**psbE – Cytochrome b559 subunit alpha, Arabidopsis thaliana**

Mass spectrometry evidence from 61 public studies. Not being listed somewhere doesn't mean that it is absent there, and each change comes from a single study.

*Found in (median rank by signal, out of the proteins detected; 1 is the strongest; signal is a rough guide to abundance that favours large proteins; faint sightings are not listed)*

rosette: #25 of 3800 (3 studies, 19 to 370)
shoot: #62 of 4100 (6 studies, 32 to 260)
leaf: #52 of 2100 (13 studies, middle half 22 to 98)
leaf trichomes: #84 of 940 (1 study)
seedling: #200 of 3800 (16 studies, middle half 90 to 470)
whole plant: #230 of 4600 (5 studies, 10 to 1700)
leaf epidermis (Arabidopsis thaliana with Fusarium graminearum): #680 of 3600 (1 study)
seed: #1300 of 7800 (1 study)
leaf epidermis: #900 of 3700 (1 study)
dry seed: #1700 of 2800 (1 study)
root: #2500 of 5400 (2 studies, 730 to 4300)

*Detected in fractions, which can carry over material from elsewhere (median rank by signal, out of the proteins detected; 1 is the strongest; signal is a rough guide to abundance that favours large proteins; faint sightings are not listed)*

leaf, thylakoid BN-PAGE band 1: #2 of 460 (1 study)
leaf, thylakoid membranes: #5 of 1100 (3 studies, 3 to 30)
leaf, thylakoid BN-PAGE band 2: #5 of 440 (1 study)
leaf, thylakoid BN-PAGE band 3: #9 of 380 (1 study)
shoot, thylakoids: #37 of 2600 (1 study)
chloroplasts: #43 of 2000 (2 studies, 33 to 53)
leaf, chloroplasts: #73 of 1400 (1 study)
leaf, plasmodesmata: #30 of 150 (1 study)
inflorescence, nuclei-enriched extract: #170 of 3200 (1 study)
leaf, membranes: #170 of 1500 (1 study)
seed, monosomes: #1100 of 5900 (1 study)
root, plasma membrane: #1000 of 4800 (1 study)
seed, polysomes: #1400 of 5300 (1 study)

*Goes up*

YFP-AFP2 overexpression vs Col-0 wild type — dry seeds of Arabidopsis thaliana — 2.2× (n=3)
YFP-AFP2 overexpression vs dwa1 dwa2 double mutant, both in dwa1 dwa2 background — dry seeds of Arabidopsis thaliana — 5.8× (n=3)
imbibed (48 h) vs after-ripened seeds, monosomal fraction — seeds of Arabidopsis thaliana accession Cvi-0 — 6.6× (n=3)
12 h white light vs 0 h (etiolated) — whole seedlings of Arabidopsis thaliana Col-0 grown 3 days in the dark — 1.7× (n=3)
24 h white light vs 0 h (etiolated) — whole seedlings of Arabidopsis thaliana Col-0 grown 3 days in the dark — 5.4× (n=3)
48 h white light vs 0 h (etiolated) — whole seedlings of Arabidopsis thaliana Col-0 grown 3 days in the dark — 19× (n=3)
72 h white light vs 0 h (etiolated) — whole seedlings of Arabidopsis thaliana Col-0 grown 3 days in the dark — 35× (n=3)
96 h white light vs 0 h (etiolated) — whole seedlings of Arabidopsis thaliana Col-0 grown 3 days in the dark — 41× (n=3)

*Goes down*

iron deficiency vs control — rosette leaves of hydroponically grown Arabidopsis thaliana Col-0 plants — 1.8× (n=4)
simultaneous copper and iron deficiency vs control — rosette leaves of hydroponically grown Arabidopsis thaliana Col-0 plants — 2× (n=4)
hypk-1 mutant vs wild type — leaves of Arabidopsis thaliana plants — 1.7× (n=3)
amiNAA10 knockdown vs wild type — leaves of Arabidopsis thaliana — 1.7× (n=3)
gnat7 knockout vs wild type — rosette leaves of 7-week-old Arabidopsis thaliana Col-0 plants grown in short days — 2.2× (n=4)
gun1-101 clpc1 double mutant (20 days) vs wild type (11 days) — seedlings of Arabidopsis thaliana Col-0 — 4.8× (n=3)
bpg2-2 mutant vs wild type — 3-day-old Arabidopsis thaliana seedlings — 7.1× (n=3)
heterozygous uS10c deletion vs wild type — 3-day-old Arabidopsis thaliana seedlings — 2.7× (n=3)
bpg2 mutant with heterozygous uS10c deletion vs wild type — 3-day-old Arabidopsis thaliana seedlings — 32× (n=3)
lincomycin vs untreated, in Col-0 — 6-day-old Arabidopsis thaliana Col-0 seedlings — 820× (n=3)
var1-1 mutant vs wild type, under cold stress at 12 °C — whole Arabidopsis thaliana plants — 14× (n=3)
proUBQ10::sfGFP-MfnG (OMY-producing) vs wild type — shoots of 14-day-old Arabidopsis thaliana seedlings grown on MS Gelzan plates — 2× (n=3)
nitrogen starvation vs control with nitrogen — Arabidopsis thaliana Col-0 plants — 1.6× (n=4)
carbon starvation vs control with carbon, in atg5 knockout — Arabidopsis thaliana plants — 1.7× (n=4)
carbon starvation vs control with carbon, in atg7 knockout — Arabidopsis thaliana plants — 1.9× (n=4)
carbon starvation vs control with carbon, in atg8 nine-gene mutant — Arabidopsis thaliana plants — 2.1× (n=4)

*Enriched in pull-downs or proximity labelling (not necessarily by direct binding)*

SWP73A-YFP pull-down vs YFP-only control — anti-GFP pull-downs from three-week-old Arabidopsis thaliana plants — 3× (n=6)
SWP73B-YFP pull-down vs YFP-only control — anti-GFP pull-downs from three-week-old Arabidopsis thaliana plants — 2.8× (n=6)
AtMC3-GFP pull-down vs wild-type (no GFP) pull-down, both well-watered — anti-GFP pull-downs from 3-week-old Arabidopsis thaliana plants — 2.9× (n=4)